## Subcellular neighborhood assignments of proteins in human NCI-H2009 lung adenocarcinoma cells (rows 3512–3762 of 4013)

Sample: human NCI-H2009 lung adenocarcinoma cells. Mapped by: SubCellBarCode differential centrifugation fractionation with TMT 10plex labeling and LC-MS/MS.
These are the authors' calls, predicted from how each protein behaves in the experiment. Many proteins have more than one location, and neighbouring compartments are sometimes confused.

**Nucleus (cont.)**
Gene	Accession	Protein name	Note
SUV39H1	O43463	Histone-lysine N-methyltransferase SUV39H1	
SUV39H2	Q9H5I1	Histone-lysine N-methyltransferase SUV39H2	
SWI5	Q1ZZU3	DNA repair protein SWI5 homolog	
SYMPK	Q92797	Symplekin	
SYNCRIP	O60506	Heterogeneous nuclear ribonucleoprotein Q	
SYNE1	Q8NF91	Nesprin-1	
SYNE2	Q8WXH0	Nesprin-2	
SYNE3	Q6ZMZ3	Nesprin-3	
SYNE4	Q8N205	Nesprin-4	
SYNPO2	Q9UMS6	Synaptopodin-2	
SYTL2	Q9HCH5	Synaptotagmin-like protein 2	UniProt gives cytoplasm and cell membrane
TADA1	Q96BN2	Transcriptional adapter 1	
TADA2B	Q86TJ2	Transcriptional adapter 2-beta	
TADA3	O75528	Transcriptional adapter 3	
TAF1	P21675	Transcription initiation factor TFIID subunit 1	
TAF12	Q16514	Transcription initiation factor TFIID subunit 12	
TAF15	Q92804	TATA-binding protein-associated factor 2N	
TAF1A	Q15573	TATA box-binding protein-associated factor RNA polymerase I subunit A	
TAF1B	Q53T94	TATA box-binding protein-associated factor RNA polymerase I subunit B	
TAF1C	Q15572	TATA box-binding protein-associated factor RNA polymerase I subunit C	
TAF1D	Q9H5J8	TATA box-binding protein-associated factor RNA polymerase I subunit D	
TAF2	Q6P1X5	Transcription initiation factor TFIID subunit 2	
TAF3	Q5VWG9	Transcription initiation factor TFIID subunit 3	
TAF4	O00268	Transcription initiation factor TFIID subunit 4	
TAF4B	Q92750	Transcription initiation factor TFIID subunit 4B	
TAF5	Q15542	Transcription initiation factor TFIID subunit 5	
TAF5L	O75529	TAF5-like RNA polymerase II p300/CBP-associated factor-associated factor 65 kDa subunit 5L	
TAF6	P49848	Transcription initiation factor TFIID subunit 6	
TAF6L	Q9Y6J9	TAF6-like RNA polymerase II p300/CBP-associated factor-associated factor 65 kDa subunit 6L	
TAF9B	Q9HBM6	Transcription initiation factor TFIID subunit 9B	
TARBP2	Q15633	RISC-loading complex subunit TARBP2	
TASP1	Q9H6P5	Threonine aspartase 1	
TBC1D12	O60347	TBC1 domain family member 12	UniProt gives endosome
TBL1X	O60907	F-box-like/WD repeat-containing protein TBL1X	
TBL1XR1	Q9BZK7	F-box-like/WD repeat-containing protein TBL1XR1	
TBL1Y	Q9BQ87	F-box-like/WD repeat-containing protein TBL1Y	
TBL3	Q12788	Transducin beta-like protein 3	
TBP	P20226	TATA-box-binding protein	
TBPL1	P62380	TATA box-binding protein-like 1	
TCEA1	P23193	Transcription elongation factor A protein 1	
TCEA2	Q15560	Transcription elongation factor A protein 2	
TCEA3	O75764	Transcription elongation factor A protein 3	
TCEAL1	Q15170	Transcription elongation factor A protein-like 1	
TCEAL3	Q969E4	Transcription elongation factor A protein-like 3	
TCEAL4	Q96EI5	Transcription elongation factor A protein-like 4	
TCEAL8	Q8IYN2	Transcription elongation factor A protein-like 8	
TCEANC2	Q96MN5	Transcription elongation factor A N-terminal and central domain-containing protein 2	
TCERG1	O14776	Transcription elongation regulator 1	
TCF12	Q99081	Transcription factor 12	
TCF3	P15923	Transcription factor E2-alpha	
TCF7L2	Q9NQB0	Transcription factor 7-like 2	
TCHH	Q07283	Trichohyalin	
TCOF1	Q13428	Treacle protein	
TDG	Q13569	G/T mismatch-specific thymine DNA glycosylase	
TDP1	Q9NUW8	Tyrosyl-DNA phosphodiesterase 1	
TDP2	O95551	Tyrosyl-DNA phosphodiesterase 2	
TDRD3	Q9H7E2	Tudor domain-containing protein 3	
TDRD5	Q8NAT2	Tudor domain-containing protein 5	UniProt gives cytoplasm
TEAD1	P28347	Transcriptional enhancer factor TEF-1	
TEAD3	Q99594	Transcriptional enhancer factor TEF-5	
TEP1	Q99973	Telomerase protein component 1	
TERF1	P54274	Telomeric repeat-binding factor 1	
TERF2IP	Q9NYB0	Telomeric repeat-binding factor 2-interacting protein 1	
TESMIN	Q9Y4I5	Tesmin	
TET2	Q6N021	Methylcytosine dioxygenase TET2	
TEX10	Q9NXF1	Testis-expressed protein 10	
TFAP2C	Q92754	Transcription factor AP-2 gamma	
TFAP4	Q01664	Transcription factor AP-4	
TFDP2	Q14188	Transcription factor Dp-2	
TFIP11	Q9UBB9	Tuftelin-interacting protein 11	
TFPT	P0C1Z6	TCF3 fusion partner	
TGFB2	P61812	Transforming growth factor beta-2 proprotein	UniProt gives secreted and extracellular space
TGIF1	Q15583	Homeobox protein TGIF1	
THAP1	Q9NVV9	THAP domain-containing protein 1	
THAP11	Q96EK4	THAP domain-containing protein 11	
THAP4	Q8WY91	Peroxynitrite isomerase THAP4	
THAP7	Q9BT49	THAP domain-containing protein 7	
THRA	P10827	Thyroid hormone receptor alpha	
THRAP3	Q9Y2W1	Thyroid hormone receptor-associated protein 3	
THUMPD1	Q9NXG2	THUMP domain-containing protein 1	
THUMPD2	Q9BTF0	U6 snRNA (guanine-N(2))-methyltransferase THUMPD2	
THYN1	Q9P016	Thymocyte nuclear protein 1	
TICRR	Q7Z2Z1	Treslin	
TIGD5	Q53EQ6	Tigger transposable element-derived protein 5	
TIGD7	Q6NT04	Tigger transposable element-derived protein 7	
TIMELESS	Q9UNS1	Protein timeless homolog	
TIMM8A	O60220	Mitochondrial import inner membrane translocase subunit Tim8 A	UniProt gives mitochondrion
TIMM8B	Q9Y5J9	Mitochondrial import inner membrane translocase subunit Tim8 B	UniProt gives mitochondrion
TIMP1	P01033	Metalloproteinase inhibitor 1	UniProt gives secreted
TINF2	Q9BSI4	TERF1-interacting nuclear factor 2	
TIPIN	Q9BVW5	TIMELESS-interacting protein	
TLE1	Q04724	Transducin-like enhancer protein 1	
TLE3	Q04726	Transducin-like enhancer protein 3	
TLE4	Q04727	Transducin-like enhancer protein 4	
TLK1	Q9UKI8	Serine/threonine-protein kinase tousled-like 1	
TLK2	Q86UE8	Serine/threonine-protein kinase tousled-like 2	
TLR8	Q9NR97	Toll-like receptor 8	UniProt gives endosome membrane
TMA16	Q96EY4	Translation machinery-associated protein 16	
TMEM201	Q5SNT2	Transmembrane protein 201	
TMEM69	Q5SWH9	Transmembrane protein 69	UniProt gives membrane
TMLHE	Q9NVH6	Trimethyllysine dioxygenase, mitochondrial	UniProt gives mitochondrion
TMPO	P42166	Lamina-associated polypeptide 2, isoform alpha	
TNRC6A	Q8NDV7	Trinucleotide repeat-containing gene 6A protein	UniProt gives cytoplasm and p-body
TNRC6C	Q9HCJ0	Trinucleotide repeat-containing gene 6C protein	
TOE1	Q96GM8	Target of EGR1 protein 1	
TONSL	Q96HA7	Tonsoku-like protein	
TOP1	P11387	DNA topoisomerase 1	
TOP2A	P11388	DNA topoisomerase 2-alpha	
TOP2B	Q02880	DNA topoisomerase 2-beta	
TOP3A	Q13472	DNA topoisomerase 3-alpha	UniProt gives mitochondrion
TOP3B	O95985	DNA topoisomerase 3-beta-1	
TOPBP1	Q92547	DNA topoisomerase 2-binding protein 1	
TOPORS	Q9NS56	E3 ubiquitin-protein ligase Topors	
TOR1AIP1	Q5JTV8	Torsin-1A-interacting protein 1	
TOX	O94900	Thymocyte selection-associated high mobility group box protein TOX	
TOX4	O94842	TOX high mobility group box family member 4	
TP53	P04637	Cellular tumor antigen p53	
TP53RK	Q96S44	EKC/KEOPS complex subunit TP53RK	
TP63	Q9H3D4	Tumor protein 63	
TPP2	P29144	Tripeptidyl-peptidase 2	
TPX2	Q9ULW0	Targeting protein for Xklp2	
TRA2A	Q13595	Transformer-2 protein homolog alpha	
TRA2B	P62995	Transformer-2 protein homolog beta	
TRANK1	O15050	TPR and ankyrin repeat-containing protein 1	
TRAPPC8	Q9Y2L5	Trafficking protein particle complex subunit 8	UniProt gives Golgi
TRERF1	Q96PN7	Transcriptional-regulating factor 1	
TRIB1	Q96RU8	Tribbles homolog 1	
TRIB3	Q96RU7	Tribbles homolog 3	
TRIM11	Q96F44	E3 ubiquitin-protein ligase TRIM11	
TRIM22	Q8IYM9	E3 ubiquitin-protein ligase TRIM22	
TRIM24	O15164	Transcription intermediary factor 1-alpha	
TRIM27	P14373	Zinc finger protein RFP	
TRIM28	Q13263	Transcription intermediary factor 1-beta	
TRIM33	Q9UPN9	E3 ubiquitin-protein ligase TRIM33	
TRIM35	Q9UPQ4	E3 ubiquitin-protein ligase TRIM35	
TRIM41	Q8WV44	E3 ubiquitin-protein ligase TRIM41	
TRIM56	Q9BRZ2	E3 ubiquitin-protein ligase TRIM56	UniProt gives cytoplasm
TRIM8	Q9BZR9	E3 ubiquitin-protein ligase TRIM8	
TRIP12	Q14669	E3 ubiquitin-protein ligase TRIP12	
TRIR	Q9BQ61	Telomerase RNA component interacting RNase	
TRMT1	Q9NXH9	tRNA (guanine(26)-N(2))-dimethyltransferase	
TRMT10A	Q8TBZ6	tRNA methyltransferase 10 homolog A	
TRMT13	Q9NUP7	tRNA:m(4)X modification enzyme TRM13 homolog	
TRMT1L	Q7Z2T5	tRNA (guanine(27)-N(2))-dimethyltransferase	
TRMT2A	Q8IZ69	tRNA (uracil-5-)-methyltransferase homolog A	UniProt gives cytoplasm and cytosol
TRMT5	Q32P41	tRNA (guanine(37)-N(1))-methyltransferase	
TRMT6	Q9UJA5	tRNA (adenine(58)-N(1))-methyltransferase non-catalytic subunit TRM6	
TRMT61A	Q96FX7	tRNA (adenine(58)-N(1))-methyltransferase catalytic subunit TRMT61A	
TRNAU1AP	Q9NX07	tRNA selenocysteine 1-associated protein 1	
TRNT1	Q96Q11	CCA tRNA nucleotidyltransferase 1, mitochondrial	
TRPC1	P48995	Short transient receptor potential channel 1	UniProt gives cell membrane
TRPS1	Q9UHF7	Zinc finger transcription factor Trps1	
TRRAP	Q9Y4A5	Transformation/transcription domain-associated protein	
TSEN2	Q8NCE0	tRNA-splicing endonuclease subunit Sen2	
TSEN34	Q9BSV6	tRNA-splicing endonuclease subunit Sen34	
TSEN54	Q7Z6J9	tRNA-splicing endonuclease subunit Sen54	
TSHZ1	Q6ZSZ6	Teashirt homolog 1	
TSHZ2	Q9NRE2	Teashirt homolog 2	
TSNAXIP1	Q2TAA8	Translin-associated factor X-interacting protein 1	UniProt gives cytoplasm and perinuclear region
TSPYL1	Q9H0U9	Testis-specific Y-encoded-like protein 1	
TSPYL2	Q9H2G4	Testis-specific Y-encoded-like protein 2	
TSPYL5	Q86VY4	Testis-specific Y-encoded-like protein 5	
TTC23	Q5W5X9	Tetratricopeptide repeat protein 23	UniProt gives cell projection and cilium
TTC33	Q6PID6	Tetratricopeptide repeat protein 33	
TTF1	Q15361	Transcription termination factor 1	
TUSC1	Q2TAM9	Tumor suppressor candidate gene 1 protein	
TUT1	Q9H6E5	Speckle targeted PIP5K1A-regulated poly(A) polymerase	
TWISTNB	L8E9H7	Alternative protein TWISTNB	
TXNDC12	O95881	Thioredoxin domain-containing protein 12	UniProt gives endoplasmic reticulum
TXNDC5	Q8NBS9	Thioredoxin domain-containing protein 5	UniProt gives endoplasmic reticulum
TXNL4A	P83876	Thioredoxin-like protein 4A	
U2AF2	P26368	Splicing factor U2AF 65 kDa subunit	
U2SURP	O15042	U2 snRNP-associated SURP motif-containing protein	
UBA2	Q9UBT2	SUMO-activating enzyme subunit 2	
UBE2I	P63279	SUMO-conjugating enzyme UBC9	
UBN1	Q9NPG3	Ubinuclein-1	
UBN2	Q6ZU65	Ubinuclein-2	
UBOX5	O94941	RING finger protein 37	
UBR5	O95071	E3 ubiquitin-protein ligase UBR5	
UBR7	Q8N806	Putative E3 ubiquitin-protein ligase UBR7	
UBTF	P17480	Nucleolar transcription factor 1	
UBXN7	O94888	UBX domain-containing protein 7	
UFD1	Q92890	Ubiquitin recognition factor in ER-associated degradation protein 1	
UHRF1	Q96T88	E3 ubiquitin-protein ligase UHRF1	
UHRF2	Q96PU4	E3 ubiquitin-protein ligase UHRF2	
UIMC1	Q96RL1	BRCA1-A complex subunit RAP80	
UNC79	Q9P2D8	Protein unc-79 homolog	UniProt gives cell membrane
UNG	P13051	Uracil-DNA glycosylase	
UPF1	Q92900	Regulator of nonsense transcripts 1	
UPF3B	Q9BZI7	Regulator of nonsense transcripts 3B	
URB1	O60287	Nucleolar pre-ribosomal-associated protein 1	
URB2	Q14146	Unhealthy ribosome biogenesis protein 2 homolog	
USF1	P22415	Upstream stimulatory factor 1	
USP1	O94782	Ubiquitin carboxyl-terminal hydrolase 1	
USP11	P51784	Ubiquitin carboxyl-terminal hydrolase 11	
USP22	Q9UPT9	Ubiquitin carboxyl-terminal hydrolase 22	
USP28	Q96RU2	Ubiquitin carboxyl-terminal hydrolase 28	
USP3	Q9Y6I4	Ubiquitin carboxyl-terminal hydrolase 3	
USP34	Q70CQ2	Ubiquitin carboxyl-terminal hydrolase 34	
USP36	Q9P275	Ubiquitin carboxyl-terminal hydrolase 36	
USP37	Q86T82	Ubiquitin carboxyl-terminal hydrolase 37	
USP39	Q53GS9	Ubiquitin carboxyl-terminal hydrolase 39	
USP48	Q86UV5	Ubiquitin carboxyl-terminal hydrolase 48	
USP7	Q93009	Ubiquitin carboxyl-terminal hydrolase 7	
USPL1	Q5W0Q7	SUMO-specific isopeptidase USPL1	
UTP11	Q9Y3A2	Probable U3 small nucleolar RNA-associated protein 11	
UTP14A	Q9BVJ6	U3 small nucleolar RNA-associated protein 14 homolog A	
UTP15	Q8TED0	U3 small nucleolar RNA-associated protein 15 homolog	
UTP18	Q9Y5J1	U3 small nucleolar RNA-associated protein 18 homolog	
UTP20	O75691	Small subunit processome component 20 homolog	
UTP3	Q9NQZ2	Something about silencing protein 10	
UTP4	Q969X6	U3 small nucleolar RNA-associated protein 4 homolog	
UTP6	Q9NYH9	U3 small nucleolar RNA-associated protein 6 homolog	
UTS2	O95399	Urotensin-2	UniProt gives secreted
VDR	P11473	Vitamin D3 receptor	
VEGFC	P49767	Vascular endothelial growth factor C	UniProt gives secreted
VGLL4	Q14135	Transcription cofactor vestigial-like protein 4	
VIRMA	Q69YN4	Protein virilizer homolog	
VPS72	Q15906	Vacuolar protein sorting-associated protein 72 homolog	
VRK1	Q99986	Serine/threonine-protein kinase VRK1	
VRK3	Q8IV63	Serine/threonine-protein kinase VRK3	
VSTM2L	Q96N03	V-set and transmembrane domain-containing protein 2-like protein	
WAC	Q9BTA9	WW domain-containing adapter protein with coiled-coil	
WAPL	Q7Z5K2	Wings apart-like protein homolog	
WBP11	Q9Y2W2	WW domain-binding protein 11	
WBP4	O75554	WW domain-binding protein 4	
WDFY4	Q6ZS81	WD repeat- and FYVE domain-containing protein 4	UniProt gives early endosome and endoplasmic reticulum
WDHD1	O75717	WD repeat and HMG-box DNA-binding protein 1	
WDR12	Q9GZL7	Ribosome biogenesis protein WDR12	
WDR18	Q9BV38	WD repeat-containing protein 18	
WDR25	Q64LD2	WD repeat-containing protein 25	
WDR3	Q9UNX4	WD repeat-containing protein 3	
WDR33	Q9C0J8	pre-mRNA 3' end processing protein WDR33	
WDR36	Q8NI36	WD repeat-containing protein 36	
WDR4	P57081	tRNA (guanine-N(7)-)-methyltransferase non-catalytic subunit WDR4	
WDR43	Q15061	WD repeat-containing protein 43	
WDR46	O15213	WD repeat-containing protein 46	
WDR48	Q8TAF3	WD repeat-containing protein 48	
WDR5	P61964	WD repeat-containing protein 5	
WDR55	Q9H6Y2	WD repeat-containing protein 55	
WDR70	Q9NW82	WD repeat-containing protein 70	
WDR75	Q8IWA0	WD repeat-containing protein 75	
WDR76	Q9H967	WD repeat-containing protein 76	
WDR82	Q6UXN9	WD repeat-containing protein 82	
WDR83	Q9BRX9	WD repeat domain-containing protein 83	
WDR89	Q96FK6	WD repeat-containing protein 89	
WIZ	O95785	Protein Wiz	
WRN	Q14191	Bifunctional 3'-5' exonuclease/ATP-dependent helicase WRN	
WRNIP1	Q96S55	ATPase WRNIP1	
XAB2	Q9HCS7	Pre-mRNA-splicing factor SYF1	
XPA	P23025	DNA repair protein complementing XP-A cells	